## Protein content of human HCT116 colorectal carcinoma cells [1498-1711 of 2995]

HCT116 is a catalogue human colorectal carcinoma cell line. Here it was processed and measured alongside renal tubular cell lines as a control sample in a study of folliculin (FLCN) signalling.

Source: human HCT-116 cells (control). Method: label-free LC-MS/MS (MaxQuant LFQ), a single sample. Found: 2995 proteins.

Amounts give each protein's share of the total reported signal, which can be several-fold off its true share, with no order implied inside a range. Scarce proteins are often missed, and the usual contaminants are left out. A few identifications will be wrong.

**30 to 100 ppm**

| gene | description |
| --- | --- |
| AASDHPPT | L-aminoadipate-semialdehyde dehydrogenase-phosphopantetheinyl transferase |
| ABCF3 | ATP-binding cassette sub-family F member 3 |
| ABI1 | Abl interactor 1 |
| ACAA1 | 3-ketoacyl-CoA thiolase, peroxisomal |
| ACACA/ACACB | Acetyl-CoA carboxylase 1 |
| ACADSB | Short/branched chain specific acyl-CoA dehydrogenase, mitochondrial |
| ACBD3 | Golgi resident protein GCP60 |
| ACOT9 | Acyl-coenzyme A thioesterase 9, mitochondrial |
| ADISSP | Adipose-secreted signaling protein |
| ADPRS | ADP-ribosylhydrolase ARH3 |
| AFG3L2/ANK2 | Mitochondrial inner membrane m-AAA protease component AFG3L2 |
| AGFG1 | Arf-GAP domain and FG repeat-containing protein 1 |
| AKAP8L | A-kinase anchor protein 8-like |
| ALDH1A3 | Retinaldehyde dehydrogenase 3 |
| AP1M1 | AP-1 complex subunit mu-1 |
| ARHGAP1 | Rho GTPase-activating protein 1 |
| ARHGAP18 | Rho GTPase-activating protein 18 |
| ARPC5L | Actin-related protein 2/3 complex subunit 5-like protein |
| ASPH | Aspartyl/asparaginyl beta-hydroxylase |
| ATP5MK | ATP synthase F(0) complex subunit k, mitochondrial |
| ATP6V1C1 | V-type proton ATPase subunit C 1 |
| BCAT2 | Branched-chain-amino-acid aminotransferase, mitochondrial |
| BUD31 | Protein BUD31 homolog |
| CAB39 | Calcium-binding protein 39 |
| CCDC6 | Coiled-coil domain-containing protein 6 |
| CEBPZ | CCAAT/enhancer-binding protein zeta |
| CNOT1 | CCR4-NOT transcription complex subunit 1 |
| CNP | 2',3'-cyclic-nucleotide 3'-phosphodiesterase |
| COA7 | Cytochrome c oxidase assembly factor 7 |
| COPS3 | COP9 signalosome complex subunit 3 |
| COPS5 | COP9 signalosome complex subunit 5 |
| CPD | Carboxypeptidase D |
| CPSF2 | Cleavage and polyadenylation specificity factor subunit 2 |
| CPSF3 | Cleavage and polyadenylation specificity factor subunit 3 |
| CPT1A | Carnitine O-palmitoyltransferase 1, liver isoform |
| CPVL | Probable serine carboxypeptidase CPVL |
| CRTAP | Cartilage-associated protein |
| CSNK2A2 | Casein kinase II subunit alpha' |
| CSRP2 | Cysteine and glycine-rich protein 2 |
| CTNNBL1 | Beta-catenin-like protein 1 |
| CTSA | Lysosomal protective protein |
| CUL1 | Cullin-1 |
| CUL3 | Cullin-3 |
| CYCS | Cytochrome c |
| DCAF13 | DDB1- and CUL4-associated factor 13 |
| DCUN1D1 | DCN1-like protein 1 |
| DDX27 | Probable ATP-dependent RNA helicase DDX27 |
| DDX56 | Probable ATP-dependent RNA helicase DDX56 |
| DHX36 | ATP-dependent DNA/RNA helicase DHX36 |
| DNPH1 | 5-hydroxymethyl-dUMP N-hydrolase |
| DOCK7/DOCK8/DOCK6 | Dedicator of cytokinesis protein 7 |
| DPY30 | Protein dpy-30 homolog |
| ECHDC1 | Ethylmalonyl-CoA decarboxylase |
| EHMT1 | Histone-lysine N-methyltransferase EHMT1 |
| EML2 | Echinoderm microtubule-associated protein-like 2 |
| EML4 | Echinoderm microtubule-associated protein-like 4 |
| ENSA | Alpha-endosulfine |
| EPHX1 | Epoxide hydrolase 1 |
| EXOSC4 | Exosome complex component RRP41 |
| FAM98A | Protein FAM98A |
| FAM98B | Protein FAM98B |
| FERMT2 | Fermitin family homolog 2 |
| GCLM | Glutamate--cysteine ligase regulatory subunit |
| GEMIN4 | Gem-associated protein 4 |
| GFPT1/GFPT2 | Glutamine--fructose-6-phosphate aminotransferase [isomerizing] 1 |
| GMPPB | Mannose-1-phosphate guanylyltransferase catalytic subunit beta |
| GNAS/GNAL | Guanine nucleotide-binding protein G(s) subunit alpha isoforms short |
| GNG12 | Guanine nucleotide-binding protein G(I)/G(S)/G(O) subunit gamma-12 |
| GORASP2 | Golgi reassembly-stacking protein 2 |
| GPD2 | Glycerol-3-phosphate dehydrogenase, mitochondrial |
| GRWD1 | Glutamate-rich WD repeat-containing protein 1 |
| GTF2B | Transcription initiation factor IIB |
| GTF3C4 | General transcription factor 3C polypeptide 4 |
| GYG1 | Glycogenin-1 |
| H1-4/H1-6 | Histone H1.4 |
| HDGFL2 | Hepatoma-derived growth factor-related protein 2 |
| HMBS | Porphobilinogen deaminase |
| HTATSF1 | 17S U2 SnRNP complex component HTATSF1 |
| IGF2R | Cation-independent mannose-6-phosphate receptor |
| IK | Protein Red |
| IL18 | Interleukin-18 |
| IPO9 | Importin-9 |
| IRF2BPL | Probable E3 ubiquitin-protein ligase IRF2BPL |
| IST1 | IST1 homolog |
| KPNA3 | Importin subunit alpha-4 |
| LAD1 | Ladinin-1 |
| LANCL1 | Glutathione S-transferase LANCL1 |
| LARP4 | La-related protein 4 |
| LSR | Lipolysis-stimulated lipoprotein receptor |
| LUC7L | Putative RNA-binding protein Luc7-like 1 |
| LYPLA2 | Acyl-protein thioesterase 2 |
| LYPLAL1 | Lysophospholipase-like protein 1 |
| MAP4K4 | Mitogen-activated protein kinase kinase kinase kinase 4 |
| MAPK14 | Mitogen-activated protein kinase 14 |
| MCTS1 | Malignant T-cell-amplified sequence 1 |
| ME2 | NAD-dependent malic enzyme, mitochondrial |
| MEMO1 | Protein MEMO1 |
| MGST3 | Glutathione S-transferase 3, mitochondrial |
| MLEC | Malectin |
| MRPL14 | Large ribosomal subunit protein uL14m |
| MRPL38 | Large ribosomal subunit protein mL38 |
| MRPL39 | Large ribosomal subunit protein mL39 |
| MRPL4 | Large ribosomal subunit protein uL4m |
| MRPL41 | Large ribosomal subunit protein mL41 |
| MRPL43 | Large ribosomal subunit protein mL43 |
| MRPL49 | Large ribosomal subunit protein mL49 |
| MRPL50 | Large ribosomal subunit protein mL50 |
| MRPS16 | Small ribosomal subunit protein bS16m |
| MRPS22 | Small ribosomal subunit protein mS22 |
| MRPS35 | Small ribosomal subunit protein mS35 |
| MTDH | Protein LYRIC |
| MVD | Diphosphomevalonate decarboxylase |
| MYO6 | Unconventional myosin-VI |
| NCAPD2/FKBP4 | Condensin complex subunit 1 |
| NDUFA12 | NADH dehydrogenase [ubiquinone] 1 alpha subcomplex subunit 12 |
| NDUFA9 | NADH dehydrogenase [ubiquinone] 1 alpha subcomplex subunit 9, mitochondrial |
| NDUFB1 | NADH dehydrogenase [ubiquinone] 1 beta subcomplex subunit 1 |
| NDUFS5 | NADH dehydrogenase [ubiquinone] iron-sulfur protein 5 |
| NDUFV2 | NADH dehydrogenase [ubiquinone] flavoprotein 2, mitochondrial |
| NIP7 | 60S ribosome subunit biogenesis protein NIP7 homolog |
| NKRF | NF-kappa-B-repressing factor |
| NOC3L | Nucleolar complex protein 3 homolog |
| NOL6 | Nucleolar protein 6 |
| NOSIP | Nitric oxide synthase-interacting protein |
| NT5C2 | Cytosolic purine 5'-nucleotidase |
| NUCB1 | Nucleobindin-1 |
| NUP153 | Nuclear pore complex protein Nup153 |
| NUP35 | Nucleoporin NUP35 |
| NUP62 | Nuclear pore glycoprotein p62 |
| OCIAD2 | OCIA domain-containing protein 2 |
| OGT | UDP-N-acetylglucosamine--peptide N-acetylglucosaminyltransferase 110 kDa subunit |
| OPA1 | Dynamin-like GTPase OPA1, mitochondrial |
| P3H1 | Prolyl 3-hydroxylase 1 |
| PDCD10 | Programmed cell death protein 10 |
| PDS5A/PDS5B | Sister chromatid cohesion protein PDS5 homolog A |
| PDXDC1/PDXDC2P | Pyridoxal-dependent decarboxylase domain-containing protein 1 |
| PGRMC1 | Membrane-associated progesterone receptor component 1 |
| PINX1/SOX7 | PIN2/TERF1-interacting telomerase inhibitor 1 |
| PIR | Pirin |
| PLAA | Phospholipase A-2-activating protein |
| PLSCR1 | Phospholipid scramblase 1 |
| POLDIP3 | Polymerase delta-interacting protein 3 |
| POLR1G | DNA-directed RNA polymerase I subunit RPA34 |
| POLR2C | DNA-directed RNA polymerase II subunit RPB3 |
| POLRMT | DNA-directed RNA polymerase, mitochondrial |
| POP1 | Ribonucleases P/MRP protein subunit POP1 |
| PPAN | Suppressor of SWI4 1 homolog |
| PPIL4 | Peptidyl-prolyl cis-trans isomerase-like 4 |
| PPP6R3 | Serine/threonine-protein phosphatase 6 regulatory subunit 3 |
| PRPF38B | Pre-mRNA-splicing factor 38B |
| PRPS1 | Ribose-phosphate pyrophosphokinase 1 |
| PRPSAP1 | Phosphoribosyl pyrophosphate synthase-associated protein 1 |
| PRPSAP2 | Phosphoribosyl pyrophosphate synthase-associated protein 2 |
| PRRC2A | Protein PRRC2A |
| PSMD9 | 26S proteasome non-ATPase regulatory subunit 9 |
| PSMG1 | Proteasome assembly chaperone 1 |
| PTCD3 | Small ribosomal subunit protein mS39 |
| PTPA | Serine/threonine-protein phosphatase 2A activator |
| PUM1/PUM2 | Pumilio homolog 1 |
| PWP2 | Periodic tryptophan protein 2 homolog |
| RAB1B/RAB1C/RAB15 | Ras-related protein Rab-1B |
| RAB35 | Ras-related protein Rab-35 |
| RAD23A | UV excision repair protein RAD23 homolog A |
| RBM10/RBM6 | RNA-binding protein 10 |
| RBM17 | Splicing factor 45 |
| RCN2 | Reticulocalbin-2 |
| RELA | Transcription factor p65 |
| RER1 | Protein RER1 |
| RFC5 | Replication factor C subunit 5 |
| RGS10 | Regulator of G-protein signaling 10 |
| RHEB | GTP-binding protein Rheb |
| RHOG | Rho-related GTP-binding protein RhoG |
| RMDN1 | Regulator of microtubule dynamics protein 1 |
| RPF1 | Ribosome production factor 1 |
| RPIA | Ribose-5-phosphate isomerase |
| RRP15 | RRP15-like protein |
| RRS1 | Ribosome biogenesis regulatory protein homolog |
| SARS2 | Serine--tRNA ligase, mitochondrial |
| SDCBP | Syntenin-1 |
| SDF4 | 45 kDa calcium-binding protein |
| SEC23B | Protein transport protein Sec23B |
| SF3B4 | Splicing factor 3B subunit 4 |
| SH3BGRL | Adapter SH3BGRL |
| SLC16A1 | Monocarboxylate transporter 1 |
| SLC25A4 | ADP/ATP translocase 1 |
| SMN1 | Survival motor neuron protein |
| SNRPB2 | U2 small nuclear ribonucleoprotein B'' |
| SNRPG/SNRPGP15 | Small nuclear ribonucleoprotein G |
| SNX5 | Sorting nexin-5 |
| SOD2 | Superoxide dismutase [Mn], mitochondrial |
| SRPRA | Signal recognition particle receptor subunit alpha |
| SRSF5 | Serine/arginine-rich splicing factor 5 |
| STUB1 | E3 ubiquitin-protein ligase CHIP |
| SYAP1 | Synapse-associated protein 1 |
| TBRG4 | FAST kinase domain-containing protein 4 |
| TECR | Very-long-chain enoyl-CoA reductase |
| TFB1M | Dimethyladenosine transferase 1, mitochondrial |
| TKFC | Triokinase/FMN cyclase |
| TPP1 | Tripeptidyl-peptidase 1 |
| TSPAN14 | Tetraspanin-14 |
| TUBG1/TUBG2 | Tubulin gamma-1 chain |
| UBE2H | Ubiquitin-conjugating enzyme E2 H |
| UBL5 | Ubiquitin-like protein 5 |
| UBXN1 | UBX domain-containing protein 1 |
| USP39 | Ubiquitin carboxyl-terminal hydrolase 39 |
| UTP15 | U3 small nucleolar RNA-associated protein 15 homolog |
| VPS4A | Vacuolar protein sorting-associated protein 4A |
| VPS4B | Vacuolar protein sorting-associated protein 4B |
| WDR36 | WD repeat-containing protein 36 |
| WDR74 | WD repeat-containing protein 74 |
| YAP1 | Transcriptional coactivator YAP1 |
| YY1/YY2 | Transcriptional repressor protein YY1 |
| ZC3H14 | Zinc finger CCCH domain-containing protein 14 |
| ZMPSTE24 | CAAX prenyl protease 1 homolog |